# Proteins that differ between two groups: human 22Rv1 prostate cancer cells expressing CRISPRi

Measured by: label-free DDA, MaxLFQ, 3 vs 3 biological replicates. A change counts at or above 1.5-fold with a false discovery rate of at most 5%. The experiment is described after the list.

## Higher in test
{"symbol": "ITPK1", "name": "Inositol-tetrakisphosphate 1-kinase", "factor": "4.5x", "q": 0.01}
{"symbol": "THUMPD3", "name": "tRNA (guanine(6)-N(2))-methyltransferase THUMP3", "factor": "3x", "q": 0.02}
{"symbol": "UFM1", "name": "Ubiquitin-fold modifier 1", "factor": "2.9x", "q": 0.0002}
{"symbol": "LSM5", "name": "U6 snRNA-associated Sm-like protein LSm5", "factor": "2.7x", "q": 0.02}
{"symbol": "CBX8", "name": "Chromobox protein homolog 8", "factor": "2.7x", "q": 0.04}
{"symbol": "NKRF", "name": "NF-kappa-B-repressing factor", "factor": "2.5x", "q": 0.008}
{"symbol": "FIBP", "name": "Acidic fibroblast growth factor intracellular-binding protein", "factor": "2.4x", "q": 0.004}
{"symbol": "COQ6", "name": "Ubiquinone biosynthesis monooxygenase COQ6, mitochondrial", "factor": "2.1x", "q": 0.0004}
{"symbol": "BRD7", "name": "Bromodomain-containing protein 7", "factor": "2x", "q": 0.003}
{"symbol": "PPIF", "name": "Peptidyl-prolyl cis-trans isomerase F, mitochondrial", "factor": "2x", "q": 0.001}
{"symbol": "TBCB", "name": "Tubulin-folding cofactor B", "factor": "2x", "q": 0.0001}
{"symbol": "NFIX", "name": "Nuclear factor 1 X-type", "factor": "2x", "q": 0.001}
{"symbol": "IRF2BP2", "name": "Interferon regulatory factor 2-binding protein 2", "factor": "1.9x", "q": 0.006}
{"symbol": "PNKP", "name": "Bifunctional polynucleotide phosphatase/kinase", "factor": "1.9x", "q": 0.01}
{"symbol": "PDLIM1", "name": "PDZ and LIM domain protein 1", "factor": "1.9x", "q": 0.01}
{"symbol": "IRF2BPL", "name": "Probable E3 ubiquitin-protein ligase IRF2BPL", "factor": "1.9x", "q": 0.002}
{"symbol": "PBLD", "name": "Phenazine biosynthesis-like domain-containing protein", "factor": "1.9x", "q": 0.0002}
{"symbol": "SPCS1", "name": "Signal peptidase complex subunit 1", "factor": "1.8x", "q": 0.001}
{"symbol": "CUX1", "name": "Homeobox protein cut-like 1", "factor": "1.8x", "q": 0.03}
{"symbol": "CSTF2T", "name": "Cleavage stimulation factor subunit 2 tau variant", "factor": "1.8x", "q": 0.03}
{"symbol": "EML4", "name": "Echinoderm microtubule-associated protein-like 4", "factor": "1.8x", "q": 0.005}
{"symbol": "VIM", "name": "Vimentin", "factor": "1.8x", "q": 0.001}
{"symbol": "SCRN1", "name": "Secernin-1", "factor": "1.8x", "q": 0.02}
{"symbol": "RCN1", "name": "Reticulocalbin-1", "factor": "1.8x", "q": 0.03}
{"symbol": "TACC3", "name": "Transforming acidic coiled-coil-containing protein 3", "factor": "1.7x", "q": 0.007}
{"symbol": "HELLS", "name": "Lymphoid-specific helicase", "factor": "1.7x", "q": 0.0009}
{"symbol": "DNASE2", "name": "Deoxyribonuclease-2-alpha", "factor": "1.7x", "q": 0.04}
{"symbol": "AKR1C2", "name": "Aldo-keto reductase family 1 member C2", "factor": "1.7x", "q": 0.004}
{"symbol": "EIF1B", "name": "Eukaryotic translation initiation factor 1b", "factor": "1.7x", "q": 0.03}
{"symbol": "PXN", "name": "Paxillin", "factor": "1.6x", "q": 0.01}
{"symbol": "COA4", "name": "Cytochrome c oxidase assembly factor 4 homolog, mitochondrial", "factor": "1.6x", "q": 0.004}
{"symbol": "YBX2", "name": "Y-box-binding protein 2", "factor": "1.6x", "q": 0.03}
{"symbol": "WDR3", "name": "WD repeat-containing protein 3", "factor": "1.6x", "q": 0.02}
{"symbol": "VIL1", "name": "Villin-1", "factor": "1.6x", "q": 0.0001}
{"symbol": "SNAP25", "name": "Synaptosomal-associated protein 25", "factor": "1.6x", "q": 0.04}
{"symbol": "MORF4L1", "name": "Mortality factor 4-like protein 1", "factor": "1.6x", "q": 0.02}
{"symbol": "DPM1", "name": "Dolichol-phosphate mannosyltransferase subunit 1", "factor": "1.6x", "q": 0.03}
{"symbol": "AKAP9", "name": "A-kinase anchor protein 9", "factor": "1.6x", "q": 0.005}
{"symbol": "EBP", "name": "3-beta-hydroxysteroid-Delta(8),Delta(7)-isomerase", "factor": "1.6x", "q": 0.01}
{"symbol": "TOMM34", "name": "Mitochondrial import receptor subunit TOM34", "factor": "1.6x", "q": 0.03}
{"symbol": "RBM3", "name": "RNA-binding protein 3", "factor": "1.6x", "q": 0.006}
{"symbol": "GNPDA2", "name": "Glucosamine-6-phosphate deaminase 2", "factor": "1.6x", "q": 0.03}
{"symbol": "MAPT", "name": "Microtubule-associated protein tau", "factor": "1.6x", "q": 0.03}
{"symbol": "SIN3B", "name": "Paired amphipathic helix protein Sin3b", "factor": "1.6x", "q": 0.04}
{"symbol": "MAPK3", "name": "Mitogen-activated protein kinase 3", "factor": "1.5x", "q": 0.02}
{"symbol": "FOLH1", "name": "Glutamate carboxypeptidase 2", "factor": "1.5x", "q": 0.0004}
{"symbol": "PFDN4", "name": "Prefoldin subunit 4", "factor": "1.5x", "q": 0.009}
{"symbol": "HSPB6", "name": "Heat shock protein beta-6", "factor": "1.5x", "q": 0.0002}
{"symbol": "RPL26L1", "name": "Ribosomal protein uL24-like", "factor": "1.5x", "q": 0.02}
{"symbol": "H2BC11", "name": "Histone H2B type 1-J", "factor": "1.5x", "q": 0.006}
{"symbol": "TCF25", "name": "Ribosome quality control complex subunit TCF25", "factor": "1.5x", "q": 0.01}
{"symbol": "TST", "name": "Thiosulfate sulfurtransferase", "factor": "1.5x", "q": 0.008}
{"symbol": "AIP", "name": "AH receptor-interacting protein", "factor": "1.5x", "q": 0.006}
{"symbol": "ATP2B1", "name": "Plasma membrane calcium-transporting ATPase 1", "factor": "1.5x", "q": 0.01}
{"symbol": "DDX12P", "name": "Putative ATP-dependent DNA helicase DDX12", "factor": "1.5x", "q": 0.009}
{"symbol": "WASHC2A", "name": "WASH complex subunit 2A", "factor": "1.5x", "q": 0.02}
{"symbol": "CRIP1", "name": "Cysteine-rich protein 1", "factor": "1.5x", "q": 0.0009}
{"symbol": "NCAPH", "name": "Condensin complex subunit 2", "factor": "1.5x", "q": 0.02}
{"symbol": "SDF4", "name": "45 kDa calcium-binding protein", "factor": "1.5x", "q": 0.05}

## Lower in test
{"gene": "ANXA2", "name": "Annexin A2", "factor": "6.9x", "q": "3e-07"}
{"gene": "HK2", "name": "Hexokinase-2", "factor": "5.5x", "q": 0.02}
{"gene": "PLEKHA6", "name": "Pleckstrin homology domain-containing family A member 6", "factor": "3.9x", "q": 0.02}
{"gene": "TSPYL2", "name": "Testis-specific Y-encoded-like protein 2", "factor": "3.6x", "q": 0.0001}
{"gene": "NT5DC3", "name": "5'-nucleotidase domain-containing protein 3", "factor": "3.4x", "q": 0.0001}
{"gene": "LONP2", "name": "Lon protease homolog 2, peroxisomal", "factor": "3.3x", "q": 0.001}
{"gene": "ANXA1", "name": "Annexin A1", "factor": "3.2x", "q": 0.003}
{"gene": "TRAFD1", "name": "TRAF-type zinc finger domain-containing protein 1", "factor": "3.2x", "q": 0.004}
{"gene": "FASN", "name": "Fatty acid synthase", "factor": "2.9x", "q": "5e-07"}
{"gene": "PTGES3", "name": "Prostaglandin E synthase 3", "factor": "2.9x", "q": "2e-05"}
{"gene": "FKBP5", "name": "Peptidyl-prolyl cis-trans isomerase FKBP5", "factor": "2.8x", "q": "2e-05"}
{"gene": "ACSL3", "name": "Fatty acid CoA ligase Acsl3", "factor": "2.7x", "q": 0.0009}
{"gene": "TNFRSF10B", "name": "Tumor necrosis factor receptor superfamily member 10B", "factor": "2.7x", "q": 0.0004}
{"gene": "TSG101", "name": "Tumor susceptibility gene 101 protein", "factor": "2.6x", "q": 0.001}
{"gene": "GAMT", "name": "Guanidinoacetate N-methyltransferase", "factor": "2.4x", "q": 0.003}
{"gene": "EML2", "name": "Echinoderm microtubule-associated protein-like 2", "factor": "2.4x", "q": 0.03}
{"gene": "CIB1", "name": "Calcium and integrin-binding protein 1", "factor": "2.3x", "q": 0.03}
{"gene": "KIFBP", "name": "KIF-binding protein", "factor": "2.3x", "q": 0.006}
{"gene": "ATP6V1C1", "name": "V-type proton ATPase subunit C 1", "factor": "2.3x", "q": 0.007}
{"gene": "LYPLAL1", "name": "Lysophospholipase-like protein 1", "factor": "2.3x", "q": 0.02}
{"gene": "PDCD4", "name": "Programmed cell death protein 4", "factor": "2.2x", "q": 0.0004}
{"gene": "GALK2", "name": "N-acetylgalactosamine kinase", "factor": "2.2x", "q": 0.02}
{"gene": "SCIN", "name": "Scinderin", "factor": "2.2x", "q": 0.002}
{"gene": "NDRG1", "name": "Protein NDRG1", "factor": "2.2x", "q": "8e-05"}
{"gene": "USP24", "name": "Ubiquitin carboxyl-terminal hydrolase 24", "factor": "2.1x", "q": 0.008}
{"gene": "HSPA2", "name": "Heat shock-related 70 kDa protein 2", "factor": "2.1x", "q": 0.007}
{"gene": "SH3GLB2", "name": "Endophilin-B2", "factor": "2.1x", "q": 0.01}
{"gene": "TES", "name": "Testin", "factor": "2.1x", "q": 0.01}
{"gene": "VPS33A", "name": "Vacuolar protein sorting-associated protein 33A", "factor": "2x", "q": 0.02}
{"gene": "ASRGL1", "name": "Isoaspartyl peptidase/L-asparaginase", "factor": "2x", "q": 0.001}
{"gene": "RMDN3", "name": "Regulator of microtubule dynamics protein 3", "factor": "2x", "q": 0.001}
{"gene": "SLC12A2", "name": "Solute carrier family 12 member 2", "factor": "2x", "q": 0.009}
{"gene": "ACOX1", "name": "Peroxisomal acyl-coenzyme A oxidase 1", "factor": "2x", "q": 0.01}
{"gene": "TMEM33", "name": "Transmembrane protein 33", "factor": "2x", "q": 0.0006}
{"gene": "DCXR", "name": "L-xylulose reductase", "factor": "2x", "q": 0.0007}
{"gene": "ATAD2", "name": "ATPase family AAA domain-containing protein 2", "factor": "2x", "q": 0.0001}
{"gene": "STK39", "name": "STE20/SPS1-related proline-alanine-rich protein kinase", "factor": "2x", "q": 0.005}
{"gene": "DBI", "name": "Acyl-CoA-binding protein", "factor": "2x", "q": 0.0001}
{"gene": "GCSH", "name": "Glycine cleavage system H protein, mitochondrial", "factor": "2x", "q": 0.01}
{"gene": "MYO1A", "name": "Unconventional myosin-Ia", "factor": "1.9x", "q": 0.006}
{"gene": "DGKA", "name": "Diacylglycerol kinase alpha", "factor": "1.9x", "q": 0.01}
{"gene": "SEC24A", "name": "Protein transport protein Sec24A", "factor": "1.9x", "q": 0.01}
{"gene": "ZPR1", "name": "Zinc finger protein ZPR1", "factor": "1.9x", "q": 0.007}
{"gene": "UAP1", "name": "UDP-N-acetylhexosamine pyrophosphorylase", "factor": "1.9x", "q": 0.04}
{"gene": "VIRMA", "name": "Protein virilizer homolog", "factor": "1.8x", "q": 0.04}
{"gene": "KRT18", "name": "Keratin, type I cytoskeletal 18", "factor": "1.8x", "q": 0.0001}
{"gene": "RER1", "name": "Protein RER1", "factor": "1.8x", "q": 0.007}
{"gene": "NFKB2", "name": "Nuclear factor NF-kappa-B p100 subunit", "factor": "1.8x", "q": 0.003}
{"gene": "NCLN", "name": "BOS complex subunit NCLN", "factor": "1.8x", "q": 0.01}
{"gene": "CDYL2", "name": "Chromodomain Y-like protein 2", "factor": "1.8x", "q": 0.01}
{"gene": "VAT1", "name": "Synaptic vesicle membrane protein VAT-1 homolog", "factor": "1.8x", "q": 0.02}
{"gene": "USP47", "name": "Ubiquitin carboxyl-terminal hydrolase 47", "factor": "1.8x", "q": 0.02}
{"gene": "GOSR1", "name": "Golgi SNAP receptor complex member 1", "factor": "1.8x", "q": 0.03}
{"gene": "SEC24D", "name": "Protein transport protein Sec24D", "factor": "1.8x", "q": 0.02}
{"gene": "RTN4", "name": "Reticulon-4", "factor": "1.8x", "q": 0.01}
{"gene": "AGFG2", "name": "Arf-GAP domain and FG repeat-containing protein 2", "factor": "1.8x", "q": 0.04}
{"gene": "MME", "name": "Neprilysin", "factor": "1.8x", "q": 0.003}
{"gene": "NDUFS8", "name": "NADH dehydrogenase [ubiquinone] iron-sulfur protein 8, mitochondrial", "factor": "1.7x", "q": 0.01}
{"gene": "ARFGAP3", "name": "ADP-ribosylation factor GTPase-activating protein 3", "factor": "1.7x", "q": 0.02}
{"gene": "DNM1L", "name": "Dynamin-1-like protein", "factor": "1.7x", "q": 0.0004}
{"gene": "MAP1B", "name": "Microtubule-associated protein 1B", "factor": "1.7x", "q": 0.004}
{"gene": "CTSB", "name": "Cathepsin B", "factor": "1.7x", "q": 0.003}
{"gene": "OAT", "name": "Ornithine aminotransferase, mitochondrial", "factor": "1.7x", "q": 0.006}
{"gene": "MAGEA1", "name": "Melanoma-associated antigen 1", "factor": "1.7x", "q": 0.003}
{"gene": "ZYG11B", "name": "Protein zyg-11 homolog B", "factor": "1.7x", "q": 0.05}
{"gene": "EIF3M", "name": "Eukaryotic translation initiation factor 3 subunit M", "factor": "1.7x", "q": 0.001}
{"gene": "TPD52", "name": "Tumor protein D52", "factor": "1.7x", "q": 0.0008}
{"gene": "CMAS", "name": "N-acylneuraminate cytidylyltransferase", "factor": "1.6x", "q": 0.007}
{"gene": "CANT1", "name": "Soluble calcium-activated nucleotidase 1", "factor": "1.6x", "q": 0.004}
{"gene": "TXNL1", "name": "Thioredoxin-like protein 1", "factor": "1.6x", "q": 0.001}
{"gene": "KRT8", "name": "Keratin, type II cytoskeletal 8", "factor": "1.6x", "q": 0.0001}
{"gene": "CRABP2", "name": "Cellular retinoic acid-binding protein 2", "factor": "1.6x", "q": 0.04}
{"gene": "LGALS4", "name": "Galectin-4", "factor": "1.6x", "q": 0.04}
{"gene": "USP54", "name": "Ubiquitin carboxyl-terminal hydrolase 54", "factor": "1.6x", "q": 0.006}
{"gene": "SEC24C", "name": "Protein transport protein Sec24C", "factor": "1.6x", "q": 0.001}
{"gene": "ASL", "name": "Argininosuccinate lyase", "factor": "1.6x", "q": 0.005}
{"gene": "PSMA5", "name": "Proteasome subunit alpha type-5", "factor": "1.6x", "q": 0.0008}
{"gene": "DRAP1", "name": "Dr1-associated corepressor", "factor": "1.6x", "q": 0.01}
{"gene": "RRP12", "name": "RRP12-like protein", "factor": "1.6x", "q": 0.002}
{"gene": "NDUFA12", "name": "NADH dehydrogenase [ubiquinone] 1 alpha subcomplex subunit 12", "factor": "1.6x", "q": 0.03}
{"gene": "MOGS", "name": "Mannosyl-oligosaccharide glucosidase", "factor": "1.6x", "q": 0.003}
{"gene": "NOC4L", "name": "Nucleolar complex protein 4 homolog", "factor": "1.6x", "q": 0.006}
{"gene": "CHMP7", "name": "Charged multivesicular body protein 7", "factor": "1.6x", "q": 0.03}
{"gene": "GEMIN4", "name": "Gem-associated protein 4", "factor": "1.6x", "q": 0.0001}
{"gene": "SEC23B", "name": "Protein transport protein Sec23B", "factor": "1.6x", "q": 0.0007}
{"gene": "UCHL5", "name": "Ubiquitin carboxyl-terminal hydrolase isozyme L5", "factor": "1.6x", "q": 0.001}
{"gene": "RPS6KA3", "name": "Ribosomal protein S6 kinase alpha-3", "factor": "1.6x", "q": 0.03}
{"gene": "ACSM3", "name": "Acyl-coenzyme A synthetase ACSM3, mitochondrial", "factor": "1.6x", "q": 0.03}
{"gene": "DIS3", "name": "Exosome complex exonuclease RRP44", "factor": "1.6x", "q": 0.01}
{"gene": "RALGAPA1", "name": "Ral GTPase-activating protein subunit alpha-1", "factor": "1.5x", "q": 0.02}
{"gene": "IDE", "name": "Insulin-degrading enzyme", "factor": "1.5x", "q": 0.006}
{"gene": "ATP5MG", "name": "ATP synthase F(0) complex subunit g, mitochondrial", "factor": "1.5x", "q": 0.0009}
{"gene": "WBP2", "name": "WW domain-binding protein 2", "factor": "1.5x", "q": 0.02}
{"gene": "CLU", "name": "Clusterin", "factor": "1.5x", "q": 0.006}
{"gene": "GCA", "name": "Grancalcin", "factor": "1.5x", "q": 0.02}
{"gene": "BLVRB", "name": "Flavin reductase (NADPH)", "factor": "1.5x", "q": 0.0007}
{"gene": "UFSP2", "name": "Ufm1-specific protease 2", "factor": "1.5x", "q": 0.03}
{"gene": "COG4", "name": "Conserved oligomeric Golgi complex subunit 4", "factor": "1.5x", "q": 0.003}
{"gene": "GPT2", "name": "Alanine aminotransferase 2", "factor": "1.5x", "q": 0.03}
{"gene": "MAGED2", "name": "Melanoma-associated antigen D2", "factor": "1.5x", "q": 0.02}
{"gene": "SEC24B", "name": "Protein transport protein Sec24B", "factor": "1.5x", "q": 0.0009}
{"gene": "TNPO2", "name": "Transportin-2", "factor": "1.5x", "q": 0.02}

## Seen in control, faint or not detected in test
{"symbol": "S100P", "protein_name": "Protein S100-P", "replicates_detected": "3/3"}
{"symbol": "CD44", "protein_name": "CD44 antigen", "replicates_detected": "3/3"}
{"symbol": "MRPL58", "protein_name": "Large ribosomal subunit protein mL62", "replicates_detected": "3/3"}

What differed: PTGES3 CRISPRi knockdown vs control sgRNA. PTGES3 (also called p23) is a co-chaperone of HSP90 that helps steroid hormone receptors mature, and it also has prostaglandin E synthase activity. In 22Rv1 prostate cancer cells expressing dCas9-KRAB, PTGES3 was silenced by CRISPR interference with a targeting guide RNA and compared with cells carrying a non-targeting guide. The study identified PTGES3 as a regulator of androgen receptor protein levels and activity.

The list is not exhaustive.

PTGES3 itself falls about threefold, and several androgen-responsive proteins fall with it, including FKBP5, NDRG1, FASN and ACSL3, in line with reduced androgen receptor signalling. Loss of PTGES3 slows growth and promotes apoptosis in these cells, so some changes may reflect stress or arrest rather than direct effects on the receptor. Knockdown was compared with a non-targeting control, so off-target effects cannot be fully excluded.